Title: Whole-cell proteome of Caulobacter crescentus NA1000 after 15 min in DMSO vehicle (rows 1–374 of 2994)

Caulobacter crescentus (also called Caulobacter vibrioides) strain NA1000/CB15N is a freshwater alphaproteobacterium. Here it was grown in peptone–yeast extract (PYE) medium, then kept for 15 minutes with 0.1% DMSO as a vehicle control. The DMSO was added without the pollutant bisphenol AF. Total protein was extracted from the cells and quantified with isobaric tandem mass tags.

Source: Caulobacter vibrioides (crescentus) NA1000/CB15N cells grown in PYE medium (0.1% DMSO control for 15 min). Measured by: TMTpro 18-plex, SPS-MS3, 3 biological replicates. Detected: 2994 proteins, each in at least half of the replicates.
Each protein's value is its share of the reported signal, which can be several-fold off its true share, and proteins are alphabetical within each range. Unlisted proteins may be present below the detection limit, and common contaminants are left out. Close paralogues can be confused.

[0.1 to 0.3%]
gene,protein name
acnA,Aconitate hydratase
acpP,Acyl carrier protein
ahcY,Adenosylhomocysteinase
alaS,Alanine--tRNA ligase
amn,AMP nucleosidase
argD,Acetylornithine aminotransferase
argG,Argininosuccinate synthase
argS,Arginine--tRNA ligase
asd,Aspartate-semialdehyde dehydrogenase
aspS,Aspartate--tRNA(Asp/Asn) ligase
atpA,ATP synthase subunit alpha
atpD,ATP synthase subunit beta
atpH,ATP synthase subunit delta
bamA,Outer membrane protein assembly factor BamA
bamB,Beta-barrel assembly machine (BAM) protein BamB
bipA,Large ribosomal subunit assembly factor BipA
carB,Carbamoyl phosphate synthase large chain
CCNA_00059,Putative NADH dehydrogenase/NAD(P)H nitroreductase CCNA_00059
CCNA_00074,Multifunctional fatty acid oxidation complex subunit alpha FadJ
CCNA_00075,3-ketoacyl-CoA thiolase
CCNA_00078,Acyl-CoA dehydrogenase
CCNA_00115,TolB protein
CCNA_00162,Beta-barrel porin type 2
CCNA_00163,non-specific protein-tyrosine kinase
CCNA_00200,2-oxoglutarate-dependent ethylene/succinate-forming enzyme
CCNA_00210,TonB-dependent receptor
CCNA_00215,SapC surface layer protein
CCNA_00290,Autotransporter protein
CCNA_00346,Dihydrolipoyl dehydrogenase
CCNA_00364,Deoxyhypusine synthase-like protein
CCNA_00367,Phosphonates-binding protein
CCNA_00392,Dihydroorotase
CCNA_00398,Uncharacterized protein
CCNA_00424,Aldehyde dehydrogenase
CCNA_00439,Methyl-accepting chemotaxis protein
CCNA_00507,Cytochrome c1
CCNA_00544,Acetyl-CoA acetyltransferase
CCNA_00763,Electron transfer flavoprotein alpha subunit
CCNA_00764,Electron transfer flavoprotein subunit beta
CCNA_00839,"Glucan 1,4-beta-glucosidase"
CCNA_00886,Aspartokinase
CCNA_00938,Acetyl-CoA acetyltransferase
CCNA_00974,OAR protein
CCNA_01034,TonB-dependent outer membrane receptor
CCNA_01035,Glutathione hydrolase proenzyme
CCNA_01042,TonB-dependent receptor
CCNA_01109,Conserved hypothetical cytosolic protein
CCNA_01139,Conserved hypothetical cytosolic protein
CCNA_01155,TonB-dependent outer membrane receptor
CCNA_01183,Zinc dependent phospholipase C/S1-P1 nuclease-family protein
CCNA_01406,Metal-dependent hydrolase
CCNA_01519,Universal stress protein family
CCNA_01538,"Pyruvate, phosphate dikinase"
CCNA_01546,DEAD-box RNA helicase-like protein
CCNA_01583,Phosphate-binding protein
CCNA_01724,Conserved hypothetical membrane protein
CCNA_01738,TonB-dependent outer membrane receptor
CCNA_01746,Malonyl CoA-acyl carrier protein transacylase
CCNA_01747,3-oxoacyl-[acyl-carrier-protein] reductase
CCNA_01750,3-oxoacyl-[acyl-carrier-protein] synthase 2
CCNA_01759,Parvulin-like PPIase
CCNA_01800,Pyruvate dehydrogenase E1 component subunit beta
CCNA_01803,Acetyltransferase component of pyruvate dehydrogenase complex
CCNA_01805,Dihydrolipoyl dehydrogenase
CCNA_01826,Vitamin B12 receptor
CCNA_01859,TonB-dependent receptor
CCNA_01961,Biotin carboxylase
CCNA_01971,Parvulin-like PPIase
CCNA_01983,Citrate synthase
CCNA_01991,OmpH-like outer membrane protein
CCNA_02048,TonB-dependent receptor
CCNA_02050,Imidazolonepropionase related amidohydrolase
CCNA_02065,Acylamino-acid-releasing enzyme
CCNA_02164,Glutamate dehydrogenase/leucine dehydrogenase
CCNA_02213,Old yellow enzyme (OYE)-family NADH:flavin oxidoreductase
CCNA_02237,Xaa-pro dipeptidyl-peptidase
CCNA_02242,"PHB granule-associated protein, phasin2"
CCNA_02250,Methylcrotonyl-CoA carboxylase biotin-containing subunit
CCNA_02252,Methylcrotonyl-CoA carboxylase carboxyl transferase subunit
CCNA_02261,propionyl-CoA carboxylase
CCNA_02325,Ornithine carbamoyltransferase
CCNA_02337,Nonspecific lipid-transfer protein
CCNA_02341,Small heat shock protein
CCNA_02347,Phosphomannomutase/phosphoglucomutase
CCNA_02357,Methylmalonic acid semialdehyde dehydrogenase
CCNA_02416,DNA-binding protein HU
CCNA_02566,Aminopeptidase N
CCNA_02572,Adenylosuccinate lyase
CCNA_02604,Host cell attachment protein
CCNA_02607,Isocitrate dehydrogenase
CCNA_02704,NADP-dependent malic enzyme
CCNA_02721,"Peptidase, M16 family"
CCNA_02747,Lipoprotein
CCNA_02846,Probable periplasmic serine endoprotease DegP-like
CCNA_02910,TonB-dependent receptor
CCNA_02933,Aminopeptidase
CCNA_03012,Alkyl hydroperoxide reductase C
CCNA_03097,Aldo/keto reductase family protein
CCNA_03127,Aminoacyl-histidine dipeptidase
CCNA_03205,M28-family zinc peptidase
CCNA_03248,TonB-dependent receptor
CCNA_03322,D-3-phosphoglycerate dehydrogenase
CCNA_03323,phosphoserine transaminase
CCNA_03358,Glyceraldehyde 3-phosphate dehydrogenase
CCNA_03360,"Fructose-1,6-bisphosphate aldolase"
CCNA_03505,Glutathione-dependent peroxiredoxin
CCNA_03522,Zn-dependent protease TldD
CCNA_03527,Glutamate--cysteine ligase
CCNA_03557,Uncharacterized protein
CCNA_03575,acetyl-CoA C-acyltransferase
CCNA_03609,Outer membrane protein
CCNA_03619,Zinc metalloprotease
CCNA_03642,Succinate dehydrogenase flavoprotein subunit
CCNA_03689,Alanine dehydrogenase
CCNA_03699,"Peptidase, M16 family"
CCNA_03702,30S ribosomal protein S1
CCNA_03726,3-amino-5-hydroxybenzoic acid synthase family
CCNA_03735,Transketolase
CCNA_03740,Cysteine synthase
CCNA_03752,UTP--glucose-1-phosphate uridylyltransferase
CCNA_03802,"Serine protease, peptidase family S9A"
CCNA_03816,Peptidyl-dipeptidase DCP
ccoO,"Cytochrome cbb3 oxidase, cytochrome c subunit ccoO"
ccoP,Cbb3-type cytochrome c oxidase subunit
cheAI,Chemotaxis protein CheA
chvT,TonB-dependent outer membrane receptor ChvT
clpA,ATP-dependent clp protease ATP-binding subunit ClpA
clpB,Chaperone protein ClpB
clpX,ATP-dependent Clp protease ATP-binding subunit ClpX
creS,Intermediate filament-like cell shape determinant creS
dipM,Cell division protein DipM
dnaK,Chaperone protein DnaK
dnaN,Beta sliding clamp
dxs,1-deoxy-D-xylulose-5-phosphate synthase
edd,Phosphogluconate dehydratase
eno,Enolase
ettA,Energy-dependent translational throttle protein EttA
ftsH,ATP-dependent zinc metalloprotease FtsH
fumC,Fumarate hydratase class II
fusA,Elongation factor G
fzeA,Electron transfer flavoprotein-ubiquinone oxidoreductase
gatA,Glutamyl-tRNA(Gln) amidotransferase subunit A
gatB,Aspartyl/glutamyl-tRNA(Asn/Gln) amidotransferase subunit B
gdhZ,NAD-specific glutamate dehydrogenase GdhZ
glmM,Phosphoglucosamine mutase
glnA,Glutamine synthetase
gltB,Glutamate synthase (NADPH) large chain GltB
gltX,Glutamate--tRNA ligase
glyA,Serine hydroxymethyltransferase
glyS,Glycine--tRNA ligase beta subunit
greA,Transcription elongation factor GreA
groEL,Chaperonin GroEL
groES,Co-chaperonin GroES
gshB,Glutathione synthetase
guaA,GMP synthase [glutamine-hydrolyzing]
guaB,Inosine-5'-monophosphate dehydrogenase
gyrA,DNA gyrase subunit A
gyrB,DNA gyrase subunit B
hslU,ATP-dependent protease ATPase subunit HslU
hutU,Urocanate hydratase
ileS,Isoleucine--tRNA ligase
ilvC,Ketol-acid reductoisomerase (NADP(+))
ilvE,Branched-chain-amino-acid aminotransferase
infB,Translation initiation factor IF-2
lepA,Elongation factor 4
leuS,Leucine--tRNA ligase
lon,Lon protease
lptD,LPS-assembly protein LptD
lysS,Lysine--tRNA ligase
mdh,Malate dehydrogenase
metG,Methionine--tRNA ligase
metK,Methionine adenosyltransferase
mfd,Transcription-repair-coupling factor
mreB,Cell shape-determining protein MreB
nuoC,NADH-quinone oxidoreductase subunit C
nuoD,NADH-quinone oxidoreductase subunit D
nuoG,NADH-quinone oxidoreductase
nusA,Transcription termination/antitermination protein NusA
nusG,Transcription termination/antitermination protein NusG
ompW,OmpW family outer membrane cation channel
parE,DNA topoisomerase 4 subunit B
pdhA,Pyruvate dehydrogenase E1 component subunit alpha
pepA,Probable cytosol aminopeptidase
pgk,Phosphoglycerate kinase
pheT,Phenylalanine--tRNA ligase beta subunit
pnp,Polyribonucleotide nucleotidyltransferase
polA,DNA polymerase I
proS,Proline--tRNA ligase
purL,Phosphoribosylformylglycinamidine synthase subunit PurL
putA,Bifunctional protein PutA
recA,Protein RecA
rhlB,ATP-dependent RNA helicase RhlB
rho,Transcription termination factor Rho
rnd,Ribonuclease D
rne,Ribonuclease E
rplA,Large ribosomal subunit protein uL1
rplB,Large ribosomal subunit protein uL2
rplC,Large ribosomal subunit protein uL3
rplD,Large ribosomal subunit protein uL4
rplE,Large ribosomal subunit protein uL5
rplI,Large ribosomal subunit protein bL9
rplJ,Large ribosomal subunit protein uL10
rplL,Large ribosomal subunit protein bL12
rplN,Large ribosomal subunit protein uL14
rplO,Large ribosomal subunit protein uL15
rplQ,Large ribosomal subunit protein bL17
rplU,Large ribosomal subunit protein bL21
rplW,Large ribosomal subunit protein uL23
rplX,Large ribosomal subunit protein uL24
rplY,Large ribosomal subunit protein bL25
rpoA,DNA-directed RNA polymerase subunit alpha
rpoB,DNA-directed RNA polymerase subunit beta
rpoC,DNA-directed RNA polymerase subunit beta'
rpoD,RNA polymerase sigma factor RpoD
rpsB,Small ribosomal subunit protein uS2
rpsC,Small ribosomal subunit protein uS3
rpsD,Small ribosomal subunit protein uS4
rpsE,Small ribosomal subunit protein uS5
rpsF,Small ribosomal subunit protein bS6
rpsG,Small ribosomal subunit protein uS7
rpsJ,Small ribosomal subunit protein uS10
rpsK,Small ribosomal subunit protein uS11
rpsQ,Small ribosomal subunit protein uS17
rpsU,Small ribosomal subunit protein bS21
rsaA,S-layer protein rsaA
rsaE,Membrane fusion protein (MFP) family protein
secA,Protein translocase subunit SecA
secD,Protein translocase subunit SecD
serS,Serine--tRNA ligase
spt,Serine palmitoyltransferase
sucA,2-oxoglutarate dehydrogenase E1 component
sucB,Dihydrolipoyllysine-residue succinyltransferase component of 2-oxoglutarate dehydrogenase complex
sucC,Succinate--CoA ligase [ADP-forming] subunit beta
sucD,Succinate--CoA ligase
tal,Probable transaldolase
thrS,Threonine--tRNA ligase
tig,Trigger factor
tipN,Polar localization protein TipN
topA,DNA topoisomerase 1
trpB,Tryptophan synthase beta chain
tsf,Elongation factor Ts
tuf,Elongation factor Tu
uvrA,UvrABC system protein A
valS,Valine--tRNA ligase
vor,2-oxoacid ferredoxin oxidoreductase Vor
yidC,Membrane protein insertase YidC
zwf,Glucose-6-phosphate 1-dehydrogenase

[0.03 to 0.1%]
gene,protein
acrB2,Efflux pump membrane transporter
acsA,Acetyl-coenzyme A synthetase
atpF,ATP synthase subunit b
atpG,ATP synthase gamma chain
bioB,Biotin synthase
carA,Carbamoyl phosphate synthase small chain
CCNA_00123,3-hydroxyacyl CoA dehydrogenase
CCNA_00188,ABC transporter ATP-binding protein
CCNA_00311,Zn-dependent protease family protein
CCNA_00323,Low-affinity zinc transport protein
CCNA_00324,ExbD-family protein
CCNA_00326,Vegetatible incompatibility protein HET-E-1
CCNA_00338,TonB-dependent receptor
CCNA_00465,UDP-galactopyranose mutase
CCNA_00545,Acetoacetyl-CoA reductase
CCNA_00636,Uncharacterized protein
CCNA_00695,Metal-dependent hydrolase
CCNA_00726,Acyl-CoA dehydrogenase
CCNA_00851,Periplasmic multidrug efflux lipoprotein
CCNA_00869,site-specific DNA-methyltransferase (adenine-specific)
CCNA_00878,ATP-dependent RNA helicase
CCNA_01019,Beta-glucosidase
CCNA_01021,TonB-dependent receptor
CCNA_01202,Membrane alanine aminopeptidase
CCNA_01378,Protein-L-isoaspartate O-methyltransferase
CCNA_01412,"Acyl-CoA dehydrogenase, short-chain specific"
CCNA_01415,Methyltransferase
CCNA_01593,Xaa-pro aminopeptidase
CCNA_01603,Aminotransferase
CCNA_01629,Signal peptidase I
CCNA_01653,Peptidyl-prolyl cis-trans isomerase
CCNA_01655,Peptidyl-prolyl cis-trans isomerase
CCNA_01745,thioredoxin-dependent peroxiredoxin
CCNA_02012,Metal-dependent hydrolase
CCNA_02054,"Methylmalonyl-CoA carboxylase, carboxyltransferase subunit"
CCNA_02071,Sec translocon accessory complex subunit YajC
CCNA_02098,Molybdopterin-guanine dinucleotide biosynthesis protein A
CCNA_02178,Short-chain alcohol dehydrogenase
CCNA_02254,"Isovaleryl-CoA dehydrogenase, mitochondrial"
CCNA_02340,Methyltransferase
CCNA_02352,"Membrane-bound aldehyde dehydrogenase, large subunit"
CCNA_02384,Very-long-chain acyl-CoA synthetase
CCNA_02387,Glutathione reductase
CCNA_02540,N-acyl-L-amino acid amidohydrolase
CCNA_02591,Glutaredoxin
CCNA_02601,S-(hydroxymethyl)glutathione dehydrogenase
CCNA_02619,Stomatin/prohibitin-related protein
CCNA_02627,Carboxypeptidase Q
CCNA_02661,M16 family peptidase
CCNA_02756,Competence/damage-inducible protein CinA
CCNA_02792,TonB-dependent outer membrane receptor
CCNA_02900,N-acyl-L-amino acid amidohydrolase
CCNA_03013,Thioredoxin reductase
CCNA_03115,Cobaltochelatase subunit CobS
CCNA_03146,M61 glycyl aminopeptidase
CCNA_03352,Probable transcriptional regulatory protein CCNA_03352
CCNA_03355,Acylamino-acid-releasing enzyme
CCNA_03378,Inositol-1-monophosphatase
CCNA_03414,proton-translocating NAD(P)(+) transhydrogenase
CCNA_03422,Oligoendopeptidase F
CCNA_03467,"Zinc-dependent metalloprotease, MMP subfamily 2"
CCNA_03503,YceI-family periplasmic protein
CCNA_03607,Ribonucleoside-diphosphate reductase
CCNA_03615,TonB dependent receptor
CCNA_03617,Copper(I)-binding protein
CCNA_03640,Phenylpropionate dioxygenase ferredoxin reductase subunit
CCNA_03641,Succinate dehydrogenase iron-sulfur subunit
CCNA_03680,Aminopeptidase N
CCNA_03695,Aldehyde dehydrogenase
CCNA_03714,Lipopolysaccharide export system ATP-binding protein LptB
CCNA_03769,DUF1993 domain-containing protein
CCNA_03807,Organic solvent resistance transport system Ttg2D protein
cgtA,GTPase Obg/CgtA
clpP,ATP-dependent Clp protease proteolytic subunit
cysI,"Sulfite reductase, beta subunit"
dapA,4-hydroxy-tetrahydrodipicolinate synthase
dapD,"2,3,4,5-tetrahydropyridine-2,6-dicarboxylate N-succinyltransferase"
dgcB,diguanylate cyclase
efp,Elongation factor P
fabH,Beta-ketoacyl-[acyl-carrier-protein] synthase III
frr,Ribosome-recycling factor
ftsY,Signal recognition particle receptor FtsY
fzeB,Esterase lipase family protein FzeB
gcvPB,Probable glycine dehydrogenase (decarboxylating) subunit 2
gcvT,aminomethyltransferase
glk,Glucokinase
glmS,Glutamine--fructose-6-phosphate aminotransferase [isomerizing]
glmU,Bifunctional protein GlmU
glpX,"Fructose-1,6-bisphosphatase"
grpE,Protein GrpE
hemE,Uroporphyrinogen decarboxylase
hisD,Histidinol dehydrogenase
ispG,4-hydroxy-3-methylbut-2-en-1-yl diphosphate synthase (flavodoxin)
ligA,DNA ligase
msrA,Peptide methionine sulfoxide reductase MsrA
murA,UDP-N-acetylglucosamine 1-carboxyvinyltransferase
murC,UDP-N-acetylmuramate--L-alanine ligase
nuoF,NADH-quinone oxidoreductase subunit F
pal,Peptidoglycan-associated lipoprotein
parC,DNA topoisomerase 4 subunit A
pbpX,peptidoglycan glycosyltransferase
ppc,Phosphoenolpyruvate carboxylase
prfC,Peptide chain release factor 3
prs,Ribose-phosphate pyrophosphokinase
ptrB,Protease II PtrB
purA,Adenylosuccinate synthetase
purC,Phosphoribosylaminoimidazole-succinocarboxamide synthase
purD,Phosphoribosylamine--glycine ligase
purF,Amidophosphoribosyltransferase
purQ,Phosphoribosylformylglycinamidine synthase subunit PurQ
pyrG,CTP synthase
rpiA,Ribose-5-phosphate isomerase A
rplF,Large ribosomal subunit protein uL6
rplR,Large ribosomal subunit protein uL18
rplT,Large ribosomal subunit protein bL20
rpmC,Large ribosomal subunit protein uL29
rpmF,Large ribosomal subunit protein bL32
rpsH,Small ribosomal subunit protein uS8
rpsL,Small ribosomal subunit protein uS12
rpsO,Small ribosomal subunit protein uS15
rpsP,Small ribosomal subunit protein bS16
rpsS,Small ribosomal subunit protein uS19
secB,Protein-export protein SecB
sufB,ABC transporter-associated protein SufB
uup,ATP-binding protein Uup
uvrD,DNA 3'-5' helicase
ychF,Ribosome-binding ATPase YchF

The most abundant proteins are the expected core of a growing bacterium: translation factors EF-Tu, EF-Ts and trigger factor, the chaperones DnaK, GroEL and GroES, and enzymes of glycolysis, the TCA cycle and ATP synthesis. Several TonB-dependent outer membrane receptors also rank high. This suits Caulobacter, whose genome encodes an unusually large number of such receptors.